## Caenorhabditis elegans TCTP domain-containing protein (CELE_F29C6.1)

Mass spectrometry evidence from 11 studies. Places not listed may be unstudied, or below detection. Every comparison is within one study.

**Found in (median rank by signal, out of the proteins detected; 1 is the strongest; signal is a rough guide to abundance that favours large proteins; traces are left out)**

  whole organism | rank 2100 of 4800 (4 studies, 1700 to 2500)
  whole animal | rank 2600 of 5000 (3 studies, 1900 to 2700)
  whole body | rank 2700 of 5100 (3 studies, 2400 to 3000)
  young adult | rank 2900 of 5400 (1 study)

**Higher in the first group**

  1-day-old adult Caenorhabditis elegans wild-type worms; cisplatin (300 ug/ml, 6 h) vs untreated: 1.6× (n=4)

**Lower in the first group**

  whole adult Caenorhabditis elegans worms fed E. coli HT115; ncl-1 RNAi vs control RNAi at adult day 2: 1.7× (n=5)
  whole adult Caenorhabditis elegans worms fed E. coli HT115; adult day 12 vs adult day 2, both control RNAi: 1.9× (n=5)
  whole wild-type Caenorhabditis elegans worms grown on E. coli; metformin (100 mM) vs untreated, in wild-type worms: 1.5× (n=3)